**Equus caballus PFKM, ATP-dependent 6-phosphofructokinase**

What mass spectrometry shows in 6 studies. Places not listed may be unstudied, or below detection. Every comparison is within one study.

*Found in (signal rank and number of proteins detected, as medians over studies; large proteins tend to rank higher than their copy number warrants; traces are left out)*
right ventricle [no. 36 of 4600 (1 study)]
right atrium [no. 34 of 3900 (2 studies, 30 to 39)]
left ventricle [no. 40 of 3600 (2 studies, 35 to 44)]
left atrium [no. 41 of 3100 (3 studies, 26 to 43)]
articular cartilage [no. 940 of 3000 (1 study)]
deep digital flexor tendon [no. 1100 of 3900 (1 study)]
dental pulp [no. 540 of 880 (1 study)]
superficial digital flexor tendon [no. 1400 of 4600 (1 study)]
common digital extensor tendon [no. 1300 of 3800 (1 study)]